BNA1, 3-hydroxyanthranilate 3,4-dioxygenase in Saccharomyces cerevisiae

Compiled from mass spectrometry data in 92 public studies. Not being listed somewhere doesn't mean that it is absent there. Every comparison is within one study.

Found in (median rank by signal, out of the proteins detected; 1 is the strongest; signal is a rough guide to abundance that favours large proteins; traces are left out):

colonies — no. 560 of 2500 (1 study)
cultured cells — no. 710 of 2800 (85 studies, middle half 540 to 1000)

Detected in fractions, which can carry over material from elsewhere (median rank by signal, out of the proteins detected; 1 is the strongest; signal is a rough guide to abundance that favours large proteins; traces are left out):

cultured cells, cytosol — no. 470 of 2600 (1 study)
cultured cells, soluble fraction — no. 320 of 1200 (1 study)
cultured cells, nucleus — no. 860 of 3300 (1 study)

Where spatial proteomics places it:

cytosol — yeast cells

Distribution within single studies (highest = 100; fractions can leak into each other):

fractions of cultured cells: whole 100, crude membranes 23, carbonate-washed membranes 15, ER membranes, Rtn1 immunoisolation 8
fractions of cultured cells: 50 kDa filter retentate 100, 30 kDa filter retentate 67, 100 kDa filter retentate 44
fractions of cultured cells: cytosol 100, 3,000 g pellet 22, 1,000 g pellet 20, 12,000 g pellet 19, down to 78,000 g pellet 4

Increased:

Zeocin vs untreated, in wild-type cells — chromatin fraction of alpha-factor G1-arrested Saccharomyces cerevisiae cells — 1.5x (n=3)
41°C for 4 h vs 25°C, in wild-type — Saccharomyces cerevisiae BY4741 cells grown in YPD — 1.8x (n=3)
pho81 deletion vs wild type, both under phosphate starvation — Saccharomyces cerevisiae W303-derived yeast cells — 2.1x (n=3)
atg13 pho81 double deletion vs wild type, both under phosphate starvation — Saccharomyces cerevisiae W303-derived yeast cells — 2.1x (n=3)
desiccated and rehydrated soluble fraction vs total lysate — clarified lysate of Saccharomyces cerevisiae BY4742 cells from log-phase culture — 1.7x (n=3)

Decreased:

NatA knockout vs wild type, both grown on glycerol — BY4741 yeast cells — 2.2x (n=3)
2 h recovery vs YPE growth, wild type — Saccharomyces cerevisiae cells — 1.8x (n=3)
spe1 deletion vs wild type, both under 6 h nitrogen starvation — Saccharomyces cerevisiae BY4741 yeast cells — 2.4x (n=4)
atg13 deletion vs wild type, both under nitrogen starvation — Saccharomyces cerevisiae W303-derived yeast cells — 1.7x (n=3)
atg13 pho81 double deletion vs wild type, both under nitrogen starvation — Saccharomyces cerevisiae W303-derived yeast cells — 1.8x (n=3)

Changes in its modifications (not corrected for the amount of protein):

S176 phosphorylation (P47096): 8 days of starvation vs exponential growth, both untreated — Saccharomyces cerevisiae cells grown in SD medium — 5.3x higher (n=3)
S176 phosphorylation (P47096): heat shock vs exponential growth, both untreated — Saccharomyces cerevisiae cells grown in SD medium — 2x higher (n=3)
S176 phosphorylation (P47096): nitrogen starvation vs exponential growth, wild type — Saccharomyces cerevisiae wild-type cells grown in synthetic dextrose complete medium — 1.6x higher (n=6)
S176 phosphorylation (P47096): starvation vs exponential growth — Saccharomyces cerevisiae BY4741 cells — 4.3x higher (n=2)